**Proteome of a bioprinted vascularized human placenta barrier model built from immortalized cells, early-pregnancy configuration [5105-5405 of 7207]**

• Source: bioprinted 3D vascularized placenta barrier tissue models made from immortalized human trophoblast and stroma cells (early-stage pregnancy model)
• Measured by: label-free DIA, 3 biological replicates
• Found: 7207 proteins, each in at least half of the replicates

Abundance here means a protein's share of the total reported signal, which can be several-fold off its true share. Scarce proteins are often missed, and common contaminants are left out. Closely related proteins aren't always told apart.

5105. MTHFR – Methylenetetrahydrofolate reductase (NADPH)	6.1 ppm
5106. CHAF1A – Chromatin assembly factor 1 subunit A	6.1 ppm
5107. CCS – Copper chaperone for superoxide dismutase	6.1 ppm
5108. NPRL3 – GATOR1 complex protein NPRL3	6.1 ppm
5109. DNM3 – Dynamin-3	6.1 ppm
5110. SLC1A1 – Excitatory amino acid transporter 3	6.1 ppm
5111. RIN1 – Ras and Rab interactor 1	6.1 ppm
5112. UXT – Protein UXT	6.1 ppm
5113. KATNA1 – Katanin p60 ATPase-containing subunit A1	6.1 ppm
5114. ECHDC3 – Enoyl-CoA hydratase domain-containing protein 3, mitochondrial	6.1 ppm
5115. TMEM120A – Transmembrane protein 120A	6.1 ppm
5116. ERCC5 – DNA excision repair protein ERCC-5	6.1 ppm
5117. PYROXD1 – Pyridine nucleotide-disulfide oxidoreductase domain-containing protein 1	6.1 ppm
5118. UBE2G2 – Ubiquitin-conjugating enzyme E2 G2	6.1 ppm
5119. EXTL3 – Exostosin-like 3	6.1 ppm
5120. CMPK2 – UMP-CMP kinase 2, mitochondrial	6.1 ppm
5121. ARID3B – AT-rich interactive domain-containing protein 3B	6.1 ppm
5122. DYNC2H1 – Cytoplasmic dynein 2 heavy chain 1	6.1 ppm
5123. GGACT – Gamma-glutamylaminecyclotransferase	6.1 ppm
5124. COMMD9 – COMM domain-containing protein 9	6.1 ppm
5125. FOLH1 – Glutamate carboxypeptidase 2	6.1 ppm
5126. MZT1 – Mitotic-spindle organizing protein 1	6.1 ppm
5127. ISCA2 – Iron-sulfur cluster assembly 2 homolog, mitochondrial	6.1 ppm
5128. LRCH3 – DISP complex protein LRCH3	6.1 ppm
5129. ADAMTS13 – A disintegrin and metalloproteinase with thrombospondin motifs 13	6.1 ppm
5130. ATP6V1G1 – V-type proton ATPase subunit G 1	6.1 ppm
5131. NDUFA3 – NADH dehydrogenase [ubiquinone] 1 alpha subcomplex subunit 3	6 ppm
5132. GET1 – Guided entry of tail-anchored proteins factor 1	6 ppm
5133. HCLS1 – Hematopoietic lineage cell-specific protein	6 ppm
5134. GPHN – Gephyrin	6 ppm
5135. THSD4 – Thrombospondin type-1 domain-containing protein 4	6 ppm
5136. HAUS3 – HAUS augmin-like complex subunit 3	6 ppm
5137. ERCC1 – DNA excision repair protein ERCC-1	6 ppm
5138. ADGRL2 – Adhesion G protein-coupled receptor L2	6 ppm
5139. C11orf98 – Uncharacterized protein C11orf98	6 ppm
5140. CCDC186 – Coiled-coil domain-containing protein 186	6 ppm
5141. VPS13D – Intermembrane lipid transfer protein VPS13D	6 ppm
5142. CYP1A1 – Cytochrome P450 1A1	6 ppm
5143. GLIPR2 – Golgi-associated plant pathogenesis-related protein 1	6 ppm
5144. PLAT – Tissue-type plasminogen activator	6 ppm
5145. GALT – Galactose-1-phosphate uridylyltransferase	6 ppm
5146. PLCG2 – 1-phosphatidylinositol 4,5-bisphosphate phosphodiesterase gamma-2	6 ppm
5147. ETS1 – Protein C-ets-1	6 ppm
5148. GSTT2 – Glutathione S-transferase theta-2	6 ppm
5149. GGT5 – Glutathione hydrolase 5 proenzyme	6 ppm
5150. FADS3 – Fatty acid desaturase 3	6 ppm
5151. ACTR5 – Actin-related protein 5	5.9 ppm
5152. ZNF217 – Zinc finger protein 217	5.9 ppm
5153. RBM3 – RNA-binding protein 3	5.9 ppm
5154. MYEF2 – Myelin expression factor 2	5.9 ppm
5155. WDR46 – WD repeat-containing protein 46	5.9 ppm
5156. SYAP1 – Synapse-associated protein 1	5.9 ppm
5157. MTG1 – Mitochondrial ribosome-associated GTPase 1	5.9 ppm
5158. MYCBP – c-Myc-binding protein	5.9 ppm
5159. TECPR1 – Tectonin beta-propeller repeat-containing protein 1	5.9 ppm
5160. PTPN9 – Tyrosine-protein phosphatase non-receptor type 9	5.9 ppm
5161. SLC39A10 – Zinc transporter ZIP10	5.9 ppm
5162. PUS3 – tRNA pseudouridine(38/39) synthase	5.9 ppm
5163. CNEP1R1 – Nuclear envelope phosphatase-regulatory subunit 1	5.9 ppm
5164. DOP1B – Protein DOP1B	5.9 ppm
5165. KANK2 – KN motif and ankyrin repeat domain-containing protein 2	5.9 ppm
5166. GRHL2 – Grainyhead-like protein 2 homolog	5.9 ppm
5167. BICD2 – Protein bicaudal D homolog 2	5.9 ppm
5168. PHKA1 – Phosphorylase b kinase regulatory subunit alpha, skeletal muscle isoform	5.9 ppm
5169. CHCHD2 – Coiled-coil-helix-coiled-coil-helix domain-containing protein 2	5.9 ppm
5170. PRKACB – cAMP-dependent protein kinase catalytic subunit beta	5.9 ppm
5171. TPRG1L – Tumor protein p63-regulated gene 1-like protein	5.9 ppm
5172. EPN2 – Epsin-2	5.9 ppm
5173. RBSN – Rabenosyn-5	5.9 ppm
5174. PIP5K1C – Phosphatidylinositol 4-phosphate 5-kinase type-1 gamma	5.9 ppm
5175. UBE2G1 – Ubiquitin-conjugating enzyme E2 G1	5.9 ppm
5176. PGLYRP2 – N-acetylmuramoyl-L-alanine amidase	5.9 ppm
5177. CTSH – Pro-cathepsin H	5.9 ppm
5178. CKAP2 – Cytoskeleton-associated protein 2	5.8 ppm
5179. TACC2 – Transforming acidic coiled-coil-containing protein 2	5.8 ppm
5180. SMC6 – Structural maintenance of chromosomes protein 6	5.8 ppm
5181. TTYH3 – Protein tweety homolog 3	5.8 ppm
5182. ALAD – Delta-aminolevulinic acid dehydratase	5.8 ppm
5183. SEPSECS – O-phosphoseryl-tRNA(Sec) selenium transferase	5.8 ppm
5184. RFX1 – MHC class II regulatory factor RFX1	5.8 ppm
5185. CD14 – Monocyte differentiation antigen CD14	5.8 ppm
5186. KDM2A – Lysine-specific demethylase 2A	5.8 ppm
5187. TEAD1 – Transcriptional enhancer factor TEF-1	5.8 ppm
5188. APTX – Aprataxin	5.8 ppm
5189. DHDDS – Dehydrodolichyl diphosphate synthase complex subunit DHDDS	5.8 ppm
5190. WDR33 – pre-mRNA 3' end processing protein WDR33	5.8 ppm
5191. CHAD – Chondroadherin	5.8 ppm
5192. MAP4K3 – Mitogen-activated protein kinase kinase kinase kinase 3	5.8 ppm
5193. GTF2H2 – General transcription factor IIH subunit 2	5.8 ppm
5194. TP53BP2 – Apoptosis-stimulating of p53 protein 2	5.8 ppm
5195. TMEM222 – Transmembrane protein 222	5.8 ppm
5196. NOSIP – Nitric oxide synthase-interacting protein	5.8 ppm
5197. GJA1 – Gap junction alpha-1 protein	5.8 ppm
5198. CCND3 – G1/S-specific cyclin-D3	5.8 ppm
5199. BRD2 – Bromodomain-containing protein 2	5.7 ppm
5200. ATP6V1F – V-type proton ATPase subunit F	5.7 ppm
5201. BCAS3 – BCAS3 microtubule associated cell migration factor	5.7 ppm
5202. SF3B4 – Splicing factor 3B subunit 4	5.7 ppm
5203. DDX19A – ATP-dependent RNA helicase DDX19A	5.7 ppm
5204. COMMD5 – COMM domain-containing protein 5	5.7 ppm
5205. MET – Hepatocyte growth factor receptor	5.7 ppm
5206. STEAP3 – Metalloreductase STEAP3	5.7 ppm
5207. WDR45 – WD repeat domain phosphoinositide-interacting protein 4	5.7 ppm
5208. SAMD4B – Protein Smaug homolog 2	5.7 ppm
5209. SEC11C – Signal peptidase complex catalytic subunit SEC11C	5.7 ppm
5210. RECK – Reversion-inducing cysteine-rich protein with Kazal motifs	5.7 ppm
5211. PITPNM1 – Membrane-associated phosphatidylinositol transfer protein 1	5.6 ppm
5212. FES – Tyrosine-protein kinase Fes/Fps	5.6 ppm
5213. FAM83H – Protein FAM83H	5.6 ppm
5214. SLC35A2 – UDP-galactose translocator	5.6 ppm
5215. ATP4A – Potassium-transporting ATPase alpha chain 1	5.6 ppm
5216. GLMP – Glycosylated lysosomal membrane protein	5.6 ppm
5217. COQ9 – Ubiquinone biosynthesis protein COQ9, mitochondrial	5.6 ppm
5218. SIDT2 – SID1 transmembrane family member 2	5.6 ppm
5219. CARD8 – Caspase recruitment domain-containing protein 8	5.6 ppm
5220. HELZ2 – 3'-5' exoribonuclease HELZ2	5.6 ppm
5221. FLYWCH2 – FLYWCH family member 2	5.6 ppm
5222. ZBTB7A – Zinc finger and BTB domain-containing protein 7A	5.6 ppm
5223. NMRK1 – Nicotinamide riboside kinase 1	5.6 ppm
5224. CCDC86 – Coiled-coil domain-containing protein 86	5.6 ppm
5225. RBBP6 – E3 ubiquitin-protein ligase RBBP6	5.6 ppm
5226. CEP350 – Centrosome-associated protein 350	5.5 ppm
5227. CDS1 – Phosphatidate cytidylyltransferase 1	5.5 ppm
5228. KIF20B – Kinesin-like protein KIF20B	5.5 ppm
5229. MKLN1 – Muskelin	5.5 ppm
5230. RNF214 – RING finger protein 214	5.5 ppm
5231. TM6SF1 – Transmembrane 6 superfamily member 1	5.5 ppm
5232. WIPI1 – WD repeat domain phosphoinositide-interacting protein 1	5.5 ppm
5233. METTL15 – 12S rRNA N(4)-cytidine methyltransferase METTL15	5.5 ppm
5234. NRDE2 – Nuclear exosome regulator NRDE2	5.5 ppm
5235. RCE1 – CAAX prenyl protease 2	5.5 ppm
5236. TTI2 – TELO2-interacting protein 2	5.5 ppm
5237. EHMT1 – Histone-lysine N-methyltransferase EHMT1	5.5 ppm
5238. POLR1F – DNA-directed RNA polymerase I subunit RPA43	5.5 ppm
5239. RNF126 – E3 ubiquitin-protein ligase RNF126	5.5 ppm
5240. TRPC4AP – Short transient receptor potential channel 4-associated protein	5.5 ppm
5241. DCAF5 – DDB1- and CUL4-associated factor 5	5.5 ppm
5242. TTF2 – Transcription termination factor 2	5.5 ppm
5243. TMED8 – Protein TMED8	5.5 ppm
5244. EVI5L – EVI5-like protein	5.5 ppm
5245. PITPNC1 – Cytoplasmic phosphatidylinositol transfer protein 1	5.5 ppm
5246. TOMM20 – Mitochondrial import receptor subunit TOM20 homolog	5.5 ppm
5247. RNF34 – E3 ubiquitin-protein ligase RNF34	5.5 ppm
5248. FAM241A – Uncharacterized protein FAM241A	5.5 ppm
5249. STRIP2 – Striatin-interacting protein 2	5.5 ppm
5250. PIGG – GPI ethanolamine phosphate transferase 2, catalytic subunit	5.5 ppm
5251. SLC38A9 – Neutral amino acid transporter 9	5.4 ppm
5252. PECR – Peroxisomal trans-2-enoyl-CoA reductase	5.4 ppm
5253. PHAX – Phosphorylated adapter RNA export protein	5.4 ppm
5254. PALM3 – Paralemmin-3	5.4 ppm
5255. AOC3 – Amine oxidase [copper-containing] 3	5.4 ppm
5256. HGSNAT – Heparan-alpha-glucosaminide N-acetyltransferase	5.4 ppm
5257. SYNRG – Synergin gamma	5.4 ppm
5258. DNTTIP1 – Deoxynucleotidyltransferase terminal-interacting protein 1	5.4 ppm
5259. RPS6KB2 – Ribosomal protein S6 kinase beta-2	5.4 ppm
5260. PNMA5 – Paraneoplastic antigen-like protein 5	5.4 ppm
5261. CPTP – Ceramide-1-phosphate transfer protein	5.4 ppm
5262. NSUN4 – 5-cytosine rRNA methyltransferase NSUN4	5.4 ppm
5263. SLC11A2 – Natural resistance-associated macrophage protein 2	5.4 ppm
5264. CHKB – Choline/ethanolamine kinase	5.4 ppm
5265. RAD51C – DNA repair protein RAD51 homolog 3	5.4 ppm
5266. PDGFRB – Platelet-derived growth factor receptor beta	5.4 ppm
5267. ENO3 – Beta-enolase	5.4 ppm
5268. ITSN2 – Intersectin-2	5.4 ppm
5269. FGD5 – FYVE, RhoGEF and PH domain-containing protein 5	5.4 ppm
5270. LRRC8E – Volume-regulated anion channel subunit LRRC8E	5.4 ppm
5271. SAFB2 – Scaffold attachment factor B2	5.4 ppm
5272. EHMT2 – Histone-lysine N-methyltransferase EHMT2	5.4 ppm
5273. RIOK1 – Serine/threonine-protein kinase RIO1	5.4 ppm
5274. IGBP1 – Immunoglobulin-binding protein 1	5.4 ppm
5275. ALG14 – UDP-N-acetylglucosamine transferase subunit ALG14	5.4 ppm
5276. BRAF – Serine/threonine-protein kinase B-raf	5.4 ppm
5277. DCBLD1 – Discoidin, CUB and LCCL domain-containing protein 1	5.3 ppm
5278. FBXL8 – F-box/LRR-repeat protein 8	5.3 ppm
5279. PRNP – Major prion protein	5.3 ppm
5280. DCAF16 – DDB1- and CUL4-associated factor 16	5.3 ppm
5281. SLC38A7 – Sodium-coupled neutral amino acid transporter 7	5.3 ppm
5282. CHTOP – Chromatin target of PRMT1 protein	5.3 ppm
5283. DCHS1 – Protocadherin-16	5.3 ppm
5284. DGAT1 – Diacylglycerol O-acyltransferase 1	5.3 ppm
5285. WDR73 – Integrator complex assembly factor WDR73	5.3 ppm
5286. PTPN2 – Tyrosine-protein phosphatase non-receptor type 2	5.3 ppm
5287. MYO5B – Unconventional myosin-Vb	5.3 ppm
5288. B3GLCT – Beta-1,3-glucosyltransferase	5.3 ppm
5289. PTGR3 – Prostaglandin reductase 3	5.3 ppm
5290. SNX14 – Sorting nexin-14	5.3 ppm
5291. KDELR2 – ER lumen protein-retaining receptor 2	5.3 ppm, found in 2 of 3
5292. DIMT1 – Dimethyladenosine transferase	5.3 ppm
5293. MST1R – Macrophage-stimulating protein receptor	5.3 ppm
5294. STARD4 – StAR-related lipid transfer protein 4	5.3 ppm
5295. SFT2D3 – Vesicle transport protein SFT2C	5.3 ppm
5296. TOMM5 – Mitochondrial import receptor subunit TOM5 homolog	5.3 ppm
5297. IL1B – Interleukin-1 beta	5.3 ppm
5298. KIRREL1 – Kin of IRRE-like protein 1	5.3 ppm
5299. DUSP23 – Dual specificity protein phosphatase 23	5.3 ppm
5300. NEPRO – Nucleolus and neural progenitor protein	5.3 ppm
5301. GNG5B – Guanine nucleotide-binding protein G(I)/G(S)/G(O) subunit gamma-5B	5.2 ppm, found in 2 of 3
5302. UXS1 – UDP-glucuronic acid decarboxylase 1	5.2 ppm
5303. SLC67A1 – Solute carrier family 67 member A1	5.2 ppm
5304. ME3 – NADP-dependent malic enzyme, mitochondrial	5.2 ppm
5305. AURKA – Aurora kinase A	5.2 ppm
5306. MRPL3 – Large ribosomal subunit protein uL3m	5.2 ppm
5307. ABCD1 – ATP-binding cassette sub-family D member 1	5.2 ppm
5308. RXRB – Retinoic acid receptor RXR-beta	5.2 ppm
5309. GDAP1 – Ganglioside-induced differentiation-associated protein 1	5.2 ppm
5310. PYM1 – Partner of Y14 and mago	5.2 ppm
5311. NOS1 – Nitric oxide synthase 1	5.2 ppm
5312. FHIP2B – FHF complex subunit HOOK-interacting protein 2B	5.2 ppm
5313. PSMB10 – Proteasome subunit beta type-10	5.2 ppm
5314. THNSL1 – Threonine synthase-like 1	5.2 ppm
5315. SNW1 – SNW domain-containing protein 1	5.2 ppm
5316. VPS13B – Intermembrane lipid transfer protein VPS13B	5.2 ppm
5317. ECD – Protein ecdysoneless homolog	5.2 ppm
5318. REEP4 – Receptor expression-enhancing protein 4	5.2 ppm
5319. NR2C2AP – Nuclear receptor 2C2-associated protein	5.2 ppm
5320. DCAKD – Dephospho-CoA kinase domain-containing protein	5.2 ppm
5321. PUM2 – Pumilio homolog 2	5.2 ppm
5322. LTV1 – Protein LTV1 homolog	5.2 ppm
5323. PLEKHA6 – Pleckstrin homology domain-containing family A member 6	5.1 ppm
5324. PLCXD3 – PI-PLC X domain-containing protein 3	5.1 ppm
5325. EMILIN1 – EMILIN-1	5.1 ppm
5326. MLYCD – Malonyl-CoA decarboxylase, mitochondrial	5.1 ppm
5327. C1GALT1C1 – C1GALT1-specific chaperone 1	5.1 ppm
5328. OARD1 – ADP-ribose glycohydrolase OARD1	5.1 ppm
5329. COA6 – Cytochrome c oxidase assembly factor 6 homolog	5.1 ppm
5330. RNF170 – E3 ubiquitin-protein ligase RNF170	5.1 ppm
5331. PHF3 – PHD finger protein 3	5.1 ppm
5332. PIN1 – Peptidyl-prolyl cis-trans isomerase NIMA-interacting 1	5.1 ppm
5333. POTEJ – POTE ankyrin domain family member J	5.1 ppm
5334. GPR108 – Protein GPR108	5.1 ppm
5335. IFNGR1 – Interferon gamma receptor 1	5.1 ppm
5336. TIMM9 – Mitochondrial import inner membrane translocase subunit Tim9	5.1 ppm
5337. CTSS – Cathepsin S	5.1 ppm
5338. CSNK1E – Casein kinase I isoform epsilon	5.1 ppm
5339. PTPMT1 – Phosphatidylglycerophosphatase and protein-tyrosine phosphatase 1	5.1 ppm
5340. POLR1E – DNA-directed RNA polymerase I subunit RPA49	5.1 ppm
5341. BRD8 – Bromodomain-containing protein 8	5.1 ppm
5342. MBD1 – Methyl-CpG-binding domain protein 1	5.1 ppm
5343. DDR1 – Epithelial discoidin domain-containing receptor 1	5.1 ppm
5344. ABI2 – Abl interactor 2	5.1 ppm
5345. JAG1 – Protein jagged-1	5.1 ppm
5346. FAM234A – Protein FAM234A	5.1 ppm
5347. TMEM259 – Membralin	5.1 ppm
5348. NAT14 – Probable N-acetyltransferase 14	5 ppm
5349. GNA12 – Guanine nucleotide-binding protein subunit alpha-12	5 ppm
5350. ARRB2 – Beta-arrestin-2	5 ppm
5351. ZMYM3 – Zinc finger MYM-type protein 3	5 ppm
5352. PADI1 – Protein-arginine deiminase type-1	5 ppm
5353. NAT1 – Arylamine N-acetyltransferase 1	5 ppm
5354. RNF149 – E3 ubiquitin-protein ligase RNF149	5 ppm
5355. MT-ND5 – NADH-ubiquinone oxidoreductase chain 5	5 ppm
5356. RILPL1 – RILP-like protein 1	5 ppm
5357. SBF2 – Myotubularin-related protein 13	5 ppm
5358. AGO1 – Protein argonaute-1	5 ppm
5359. CSPG4 – Chondroitin sulfate proteoglycan 4	5 ppm
5360. EBI3 – Interleukin-27 subunit beta	5 ppm
5361. CBR4 – 3-oxoacyl-[acyl-carrier-protein] reductase	5 ppm
5362. RAD1 – Cell cycle checkpoint protein RAD1	5 ppm
5363. ARHGAP24 – Rho GTPase-activating protein 24	5 ppm
5364. KLHL22 – Kelch-like protein 22	5 ppm
5365. BNIP2 – BCL2/adenovirus E1B 19 kDa protein-interacting protein 2	5 ppm
5366. GNB1L – Guanine nucleotide-binding protein subunit beta-like protein 1	5 ppm
5367. DOCK8 – Dedicator of cytokinesis protein 8	5 ppm, found in 2 of 3
5368. DLL4 – Delta-like protein 4	5 ppm, found in 2 of 3
5369. NDUFA2 – NADH dehydrogenase [ubiquinone] 1 alpha subcomplex subunit 2	5 ppm
5370. CHMP2A – Charged multivesicular body protein 2a	5 ppm
5371. TAF6 – Transcription initiation factor TFIID subunit 6	5 ppm
5372. KDF1 – Keratinocyte differentiation factor 1	5 ppm
5373. POLR3B – DNA-directed RNA polymerase III subunit RPC2	5 ppm
5374. TPD52L1 – Tumor protein D53	5 ppm
5375. MACO1 – Macoilin	5 ppm
5376. NLRP1 – NACHT, LRR and PYD domains-containing protein 1	5 ppm
5377. NDUFAF1 – Complex I intermediate-associated protein 30, mitochondrial	4.9 ppm
5378. BAZ2A – Bromodomain adjacent to zinc finger domain protein 2A	4.9 ppm
5379. SH3TC1 – SH3 domain and tetratricopeptide repeat-containing protein 1	4.9 ppm
5380. ANXA8L1 – Annexin A8-like protein 1	4.9 ppm
5381. SPTBN2 – Spectrin beta chain, non-erythrocytic 2	4.9 ppm
5382. INTS12 – Integrator complex subunit 12	4.9 ppm
5383. TLK1 – Serine/threonine-protein kinase tousled-like 1	4.9 ppm
5384. KAT7 – Histone acetyltransferase KAT7	4.9 ppm
5385. WDR74 – WD repeat-containing protein 74	4.9 ppm
5386. IPO13 – Importin-13	4.9 ppm
5387. SLIT1 – Slit homolog 1 protein	4.9 ppm
5388. HSPA1L – Heat shock 70 kDa protein 1-like	4.9 ppm
5389. COL21A1 – Collagen alpha-1(XXI) chain	4.9 ppm
5390. RASSF2 – Ras association domain-containing protein 2	4.9 ppm
5391. EYA3 – Protein phosphatase EYA3	4.9 ppm
5392. DSN1 – Kinetochore-associated protein DSN1 homolog	4.9 ppm
5393. CHD8 – Chromodomain-helicase-DNA-binding protein 8	4.9 ppm
5394. CRYBG3 – Very large A-kinase anchor protein	4.9 ppm
5395. GHDC – GH3 domain-containing protein	4.9 ppm
5396. SLC38A2 – Sodium-coupled neutral amino acid symporter 2	4.9 ppm
5397. PHKG2 – Phosphorylase b kinase gamma catalytic chain, liver/testis isoform	4.9 ppm
5398. DNAJC21 – DnaJ homolog subfamily C member 21	4.9 ppm
5399. DCTPP1 – dCTP pyrophosphatase 1	4.9 ppm
5400. MRPL16 – Large ribosomal subunit protein uL16m	4.8 ppm
5401. HNMT – Histamine N-methyltransferase	4.8 ppm
5402. PACS2 – Phosphofurin acidic cluster sorting protein 2	4.8 ppm
5403. FBXO44 – F-box only protein 44	4.8 ppm
5404. UNG – Uracil-DNA glycosylase	4.8 ppm
5405. ZDHHC20 – Palmitoyltransferase ZDHHC20	4.8 ppm